**YNL247W – Cysteine--tRNA ligase, Saccharomyces cerevisiae**

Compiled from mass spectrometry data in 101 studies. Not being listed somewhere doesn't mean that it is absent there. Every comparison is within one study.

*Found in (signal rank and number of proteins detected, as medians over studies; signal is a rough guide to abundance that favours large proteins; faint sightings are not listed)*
cultured cells	no. 440 of 3000 (87 studies, middle half 310 to 630)
colonies	no. 610 of 2500 (1 study)
meiotic cells	no. 730 of 2600 (1 study)

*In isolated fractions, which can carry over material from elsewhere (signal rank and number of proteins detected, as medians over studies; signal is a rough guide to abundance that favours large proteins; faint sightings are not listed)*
cultured cells, vacuoles	no. 240 of 2000 (1 study)
cultured cells, soluble fraction	no. 290 of 2200 (4 studies, 200 to 530)
cultured cells, chromatin	no. 480 of 4300 (2 studies, 380 to 580)
cultured cells, cytosol	no. 420 of 2600 (1 study)
cultured cells, mitochondria	no. 400 of 1400 (3 studies, 290 to 800)
cultured cells, insoluble fraction	no. 650 of 3000 (2 studies, 560 to 740)
cultured cells, nucleus	no. 760 of 3400 (2 studies, 660 to 850)
cultured cells, 3,000 g pellet	no. 950 of 3900 (1 study)
cultured cells, 1,000 g pellet	no. 1000 of 3900 (1 study)

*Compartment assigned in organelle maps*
cytosol	yeast cells

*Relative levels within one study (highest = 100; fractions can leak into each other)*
fractions of cultured cells: whole 100, crude membranes 11, ER membranes, Rtn1 immunoisolation 6, carbonate-washed membranes 4
fractions of cultured cells: 30 kDa filter retentate 100, 50 kDa filter retentate 55, 100 kDa filter retentate 26
fractions of cultured cells: cytosol 100, 3,000 g pellet 57, 1,000 g pellet 48, 6,000 g pellet 27, down to 78,000 g pellet 3

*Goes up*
desiccated and rehydrated soluble fraction vs total lysate — clarified lysate of Saccharomyces cerevisiae BY4742 cells from log-phase culture — 1.7x (n=3)

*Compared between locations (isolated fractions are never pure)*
Elo3-isolated ER membranes vs whole cell lysate — Saccharomyces cerevisiae cells expressing Elo3 bait grown in SCD complete medium — 2.9x lower (n=3)
Rtn1-isolated ER membranes vs whole cell lysate — Saccharomyces cerevisiae cells expressing Rtn1 bait grown in SCD complete medium — 4.7x lower (n=3)

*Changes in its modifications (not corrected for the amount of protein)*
S326 phosphorylation (P53852): 8 days of starvation vs exponential growth, both untreated — Saccharomyces cerevisiae cells grown in SD medium — 2.9x higher (n=3)
S326 phosphorylation (P53852): starvation vs exponential growth — Saccharomyces cerevisiae BY4741 cells — 4.9x higher (n=2)